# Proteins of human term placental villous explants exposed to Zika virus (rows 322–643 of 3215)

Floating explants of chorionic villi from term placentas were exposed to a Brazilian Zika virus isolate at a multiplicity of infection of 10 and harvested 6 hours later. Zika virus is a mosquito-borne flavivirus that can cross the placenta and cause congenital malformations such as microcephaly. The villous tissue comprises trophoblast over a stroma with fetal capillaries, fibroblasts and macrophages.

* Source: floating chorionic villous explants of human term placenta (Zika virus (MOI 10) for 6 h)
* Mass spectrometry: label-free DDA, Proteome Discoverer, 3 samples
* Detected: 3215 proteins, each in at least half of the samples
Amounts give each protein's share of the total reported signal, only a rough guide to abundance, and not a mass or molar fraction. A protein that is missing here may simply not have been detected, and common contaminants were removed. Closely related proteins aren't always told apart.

* FNDC3A [Q9Y2H6] — 380 ppm
* ANXA11 [P50995] — 370 ppm
* RPL15 [P61313] — 370 ppm
* EIF3B [P55884] — 370 ppm
* EMILIN1 [Q9Y6C2] — 370 ppm
* RPS5 [P46782] — 370 ppm
* LRP2 [P98164] — 370 ppm
* SLC3A2 [P08195] — 370 ppm
* ACTR3 [P61158] — 370 ppm
* VDAC1 [P21796] — 370 ppm
* ENPP1 [P22413] — 360 ppm
* RPL13 [P26373] — 360 ppm
* CUL5 [Q93034] — 360 ppm
* FH [P07954] — 360 ppm
* ALDH7A1 [P49419] — 360 ppm
* TNS1 [Q9HBL0] — 360 ppm
* PHB2 [Q99623] — 360 ppm
* CS [O75390] — 360 ppm
* RACK1 [P63244] — 360 ppm
* HYOU1 [Q9Y4L1] — 360 ppm
* RPSA [P08865] — 360 ppm
* CYB5R3 [P00387] — 350 ppm
* PI4KA [P42356] — 350 ppm
* RAB11B [Q15907] — 350 ppm
* CDC42 [P60953] — 350 ppm
* IGHG1 [P01857] — 340 ppm
* SVEP1 [Q4LDE5] — 340 ppm
* RAC1 [P63000] — 340 ppm
* ACTA2 [P62736] — 340 ppm
* LRP1 [Q07954] — 340 ppm
* EPB41L3 [Q9Y2J2] — 340 ppm
* HSD17B10 [Q99714] — 330 ppm
* SBSPON [Q8IVN8] — 330 ppm
* RPS8 [P62241] — 330 ppm
* ACLY [P53396] — 330 ppm
* BLVRB [P30043] — 330 ppm
* COPA [P53621] — 330 ppm
* PRDX5 [P30044] — 330 ppm
* RAB7A [P51149] — 330 ppm
* CAPZA1 [P52907] — 320 ppm
* TRIM33 [Q9UPN9] — 320 ppm
* LMAN1 [P49257] — 320 ppm
* RPL26 [P61254] — 320 ppm
* CCT8 [P50990] — 320 ppm
* DDX3X [O00571] — 320 ppm
* ILK [Q13418] — 320 ppm
* CMAS [Q8NFW8] — 320 ppm
* ATP5PO [P48047] — 310 ppm
* ITGA1 [P56199] — 310 ppm
* ARPC1B [O15143] — 310 ppm
* RPS27 [P42677] — 310 ppm
* SNRNP70 [P08621] — 310 ppm
* SDHA [P31040] — 310 ppm
* CALM3 [P0DP25] — 310 ppm
* UGP2 [Q16851] — 310 ppm
* SEC22B [O75396] — 310 ppm
* TMEM43 [Q9BTV4] — 300 ppm
* THBS1 [P07996] — 300 ppm
* SFXN1 [Q9H9B4] — 300 ppm
* SRSF3 [P84103] — 300 ppm
* ILF3 [Q12906] — 300 ppm
* STIM1 [Q13586] — 300 ppm
* YWHAB [P31946] — 300 ppm
* CAV1 [Q03135] — 300 ppm
* SRSF1 [Q07955] — 300 ppm
* EIF5A [P63241] — 300 ppm
* H2AC21 [Q8IUE6] — 300 ppm
* GATD3B [A0A0B4J2D5] — 290 ppm
* DDX1 [Q92499] — 290 ppm
* SF3B3 [Q15393] — 290 ppm
* ACTR2 [P61160] — 290 ppm
* BUB3 [O43684] — 290 ppm
* TCP1 [P17987] — 290 ppm
* RTCB [Q9Y3I0] — 280 ppm
* ETFB [P38117] — 280 ppm
* DLST [P36957] — 280 ppm
* COX5B [P10606] — 280 ppm
* CD59 [P13987] — 280 ppm
* RPS16 [P62249] — 280 ppm
* TECR [Q9NZ01] — 280 ppm
* ATP2A2 [P16615] — 280 ppm
* HIBADH [P31937] — 280 ppm
* ARL6IP5 [O75915] — 280 ppm
* UQCRC2 [P22695] — 280 ppm
* RPS19 [P39019] — 280 ppm
* RPL23A [P62750] — 280 ppm
* MYO1B [O43795] — 270 ppm
* COL18A1 [P39060] — 270 ppm
* H2AZ2 [Q71UI9] — 270 ppm
* AK3 [Q9UIJ7] — 270 ppm
* UGGT1 [Q9NYU2] — 270 ppm
* RAP1B [P61224] — 270 ppm
* GSTP1 [P09211] — 270 ppm
* CLU [P10909] — 270 ppm
* APOA1 [P02647] — 270 ppm
* RPL28 [P46779] — 270 ppm
* CLTA [P09496] — 270 ppm
* VCAN [P13611] — 270 ppm
* ALPP [P05187] — 260 ppm
* PARP1 [P09874] — 260 ppm
* PDLIM1 [O00151] — 260 ppm
* EFEMP1 [Q12805] — 260 ppm
* SERBP1 [Q8NC51] — 260 ppm
* PRDX6 [P30041] — 260 ppm
* CCT6A [P40227] — 260 ppm
* NME2 [P22392] — 260 ppm
* RNH1 [P13489] — 260 ppm
* DDX39B [Q13838] — 260 ppm
* SPTA1 [P02549] — 260 ppm
* TUBB2A [Q13885] — 260 ppm
* EIF3E [P60228] — 260 ppm
* RPL23 [P62829] — 260 ppm
* AK2 [P54819] — 260 ppm
* PSMD2 [Q13200] — 260 ppm
* RPS11 [P62280] — 260 ppm
* RPS15A [P62244] — 250 ppm
* CTSD [P07339] — 250 ppm
* RPS12 [P25398] — 250 ppm
* EEF1D [P29692] — 250 ppm
* MDH1 [P40925] — 250 ppm
* KPNB1 [Q14974] — 250 ppm
* S100A6 [P06703] — 250 ppm
* PDIA6 [Q15084] — 250 ppm
* NDUFS1 [P28331] — 250 ppm
* AHSG [P02765] — 250 ppm
* FDX1 [P10109] — 250 ppm
* LAP3 [P28838] — 250 ppm
* SAR1A [Q9NR31] — 250 ppm
* RPS18 [P62269] — 250 ppm
* ACSS1 [Q9NUB1] — 250 ppm
* ARHGDIA [P52565] — 250 ppm
* TMED10 [P49755] — 250 ppm
* PPP2R1A [P30153] — 250 ppm
* PFKL [P17858] — 240 ppm
* RPS14 [P62263] — 240 ppm
* CA1 [P00915] — 240 ppm
* PRPF8 [Q6P2Q9] — 240 ppm
* RPS7 [P62081] — 240 ppm
* HK1 [P19367] — 240 ppm
* LRPPRC [P42704] — 240 ppm
* RPL19 [P84098] — 240 ppm
* PGRMC2 [O15173] — 240 ppm
* BASP1 [P80723] — 240 ppm
* HSPA4 [P34932] — 240 ppm
* RPL8 [P62917] — 240 ppm
* TALDO1 [P37837] — 240 ppm
* GPI [P06744] — 240 ppm
* LRRC59 [Q96AG4] — 240 ppm
* CSRP2 [Q16527] — 240 ppm
* UQCRFS1 [P47985] — 240 ppm
* LMAN2 [Q12907] — 240 ppm
* RPL18A [Q02543] — 240 ppm
* BPGM [P07738] — 240 ppm
* STT3B [Q8TCJ2] — 230 ppm
* ACAA2 [P42765] — 230 ppm
* CCT7 [Q99832] — 230 ppm
* PARK7 [Q99497] — 230 ppm
* CPT2 [P23786] — 230 ppm
* APMAP [Q9HDC9] — 230 ppm
* CCT4 [P50991] — 230 ppm
* KCTD12 [Q96CX2] — 230 ppm
* SLC25A11 [Q02978] — 230 ppm
* RANBP2 [P49792] — 230 ppm
* SMC1A [Q14683] — 230 ppm
* ERP44 [Q9BS26] — 230 ppm
* COX6C [P09669] — 230 ppm
* HMGA1 [P17096] — 230 ppm
* TJP1 [Q07157] — 230 ppm
* PPP1CA [P62136] — 230 ppm
* HDLBP [Q00341] — 220 ppm
* IDH1 [O75874] — 220 ppm
* RAB14 [P61106] — 220 ppm
* RPL21 [P46778] — 220 ppm
* U2AF2 [P26368] — 220 ppm
* SNRNP200 [O75643] — 220 ppm
* LUC7L2 [Q9Y383] — 220 ppm
* ECHS1 [P30084] — 220 ppm
* LPP [Q93052] — 220 ppm
* DAB2 [P98082] — 220 ppm
* S100A4 [P26447] — 220 ppm
* IARS2 [Q9NSE4] — 210 ppm
* VAT1 [Q99536] — 210 ppm
* PAGE4 [O60829] — 210 ppm
* PLG [P00747] — 210 ppm
* ITGAV [P06756] — 210 ppm
* ALDH9A1 [P49189] — 210 ppm
* RBM14 [Q96PK6] — 210 ppm
* LONP1 [P36776] — 210 ppm
* MYLK [Q15746] — 210 ppm
* ANK1 [P16157] — 210 ppm
* FBLN1 [P23142] — 210 ppm
* CORO1C [Q9ULV4] — 210 ppm
* FUBP1 [Q96AE4] — 210 ppm
* PSG1 [P11464] — 210 ppm
* ACSL3 [O95573] — 210 ppm
* AP2M1 [Q96CW1] — 210 ppm
* PA2G4 [Q9UQ80] — 210 ppm
* GSTO1 [P78417] — 200 ppm
* ABHD11 [Q8NFV4] — 200 ppm
* SPCS2 [Q15005] — 200 ppm
* PDLIM5 [Q96HC4] — 200 ppm
* RCN1 [Q15293] — 200 ppm
* RPL11 [P62913] — 200 ppm
* NUP98 [P52948] — 200 ppm
* GLO1 [Q04760] — 200 ppm
* COPB2 [P35606] — 200 ppm
* H3-3A [P84243] — 200 ppm
* MT-CO2 [P00403] — 200 ppm
* PSMC4 [P43686] — 200 ppm
* SOD2 [P04179] — 200 ppm
* H1-10 [Q92522] — 200 ppm
* TOP1 [P11387] — 200 ppm
* EEF1B2 [P24534] — 200 ppm
* RPL17 [P18621] — 190 ppm
* SEC61A1 [P61619] — 190 ppm
* EIF4G1 [Q04637] — 190 ppm
* MCAM [P43121] — 190 ppm
* FASN [P49327] — 190 ppm
* EIF3A [Q14152] — 190 ppm
* RPL9 [P32969] — 190 ppm
* SLC25A1 [P53007] — 190 ppm
* ALDH4A1 [P30038] — 190 ppm
* CNN3 [Q15417] — 190 ppm
* TARDBP [Q13148] — 190 ppm
* CRIP2 [P52943] — 190 ppm
* BCAM [P50895] — 190 ppm
* GSTK1 [Q9Y2Q3] — 190 ppm
* RPL18 [Q07020] — 190 ppm
* RBMX [P38159] — 190 ppm
* DHX15 [O43143] — 190 ppm
* RPL12 [P30050] — 190 ppm
* TNPO1 [Q92973] — 190 ppm
* HNRNPH3 [P31942] — 190 ppm
* RPL13A [P40429] — 190 ppm
* RPL30 [P62888] — 190 ppm
* ISYNA1 [Q9NPH2] — 180 ppm
* SERPINB9 [P50453] — 180 ppm
* DLAT [P10515] — 180 ppm
* RPL24 [P83731] — 180 ppm
* SRI [P30626] — 180 ppm
* PLS3 [P13797] — 180 ppm
* LIMS1 [P48059] — 180 ppm
* HMGB2 [P26583] — 180 ppm
* POTEF [A5A3E0] — 180 ppm
* COPG1 [Q9Y678] — 180 ppm
* SERPINB2 [P05120] — 180 ppm
* EEF1G [P26641] — 180 ppm
* ARPC2 [O15144] — 180 ppm
* SLC25A5 [P05141] — 180 ppm
* RPL27 [P61353] — 180 ppm
* VDAC2 [P45880] — 180 ppm
* ATP5PB [P24539] — 170 ppm
* NAMPT [P43490] — 170 ppm
* KHDRBS1 [Q07666] — 170 ppm
* RAB5C [P51148] — 170 ppm
* NUP93 [Q8N1F7] — 170 ppm
* LNPEP [Q9UIQ6] — 170 ppm
* AP2A2 [O94973] — 170 ppm
* SUCLG2 [Q96I99] — 170 ppm
* TPPP3 [Q9BW30] — 170 ppm
* PSG3 [Q16557] — 170 ppm
* POSTN [Q15063] — 170 ppm
* EEA1 [Q15075] — 170 ppm
* MFAP5 [Q13361] — 170 ppm
* PALM2AKAP2 [Q9Y2D5] — 170 ppm
* FCGR2B [P31994] — 170 ppm
* SLC16A1 [P53985] — 170 ppm
* RPS13 [P62277] — 170 ppm
* PDLIM7 [Q9NR12] — 170 ppm
* STT3A [P46977] — 170 ppm
* RAI14 [Q9P0K7] — 170 ppm
* ARCN1 [P48444] — 170 ppm
* ARHGAP1 [Q07960] — 170 ppm
* PDHA1 [P08559] — 170 ppm
* PPP1R12A [O14974] — 170 ppm
* TMOD3 [Q9NYL9] — 170 ppm
* CAMK2G [Q13555] — 170 ppm
* PALLD [Q8WX93] — 170 ppm
* DBNL [Q9UJU6] — 170 ppm
* HMGB3 [O15347] — 160 ppm
* STIP1 [P31948] — 160 ppm
* KTN1 [Q86UP2] — 160 ppm
* ERLIN2 [O94905] — 160 ppm
* IDH3A [P50213] — 160 ppm
* DECR1 [Q16698] — 160 ppm
* COPB1 [P53618] — 160 ppm
* MGST3 [O14880] — 160 ppm
* PKP3 [Q9Y446] — 160 ppm
* CCAR2 [Q8N163] — 160 ppm
* HNRNPA0 [Q13151] — 160 ppm
* PSMC5 [P62195] — 160 ppm
* CTTN [Q14247] — 160 ppm
* VPS35 [Q96QK1] — 160 ppm
* RPS20 [P60866] — 160 ppm
* ANXA3 [P12429] — 160 ppm
* MAP4 [P27816] — 160 ppm
* OGN [P20774] — 160 ppm
* GSR [P00390] — 160 ppm
* RANBP1 [P43487] — 160 ppm
* ILF2 [Q12905] — 160 ppm
* ANPEP [P15144] — 160 ppm
* CHCHD3 [Q9NX63] — 160 ppm
* MBOAT7 [Q96N66] — 160 ppm
* ACTR1A [P61163] — 150 ppm
* CORO1A [P31146] — 150 ppm
* ATP5F1C [P36542] — 150 ppm
* ATP5F1D [P30049] — 150 ppm
* TCAF1 [Q9Y4C2] — 150 ppm
* PRPF19 [Q9UMS4] — 150 ppm
* RAB1B [Q9H0U4] — 150 ppm
* SEC23A [Q15436] — 150 ppm
* H2AX [P16104] — 150 ppm
* EPB41L2 [O43491] — 150 ppm
* EIF3C [Q99613] — 150 ppm
* BSG [P35613] — 150 ppm
* TPT1 [P13693] — 150 ppm
* PDHB [P11177] — 150 ppm
* CYCS [P99999] — 150 ppm
* SNX2 [O60749] — 150 ppm
* GC [P02774] — 150 ppm
* NSF [P46459] — 150 ppm
* ARPC3 [O15145] — 150 ppm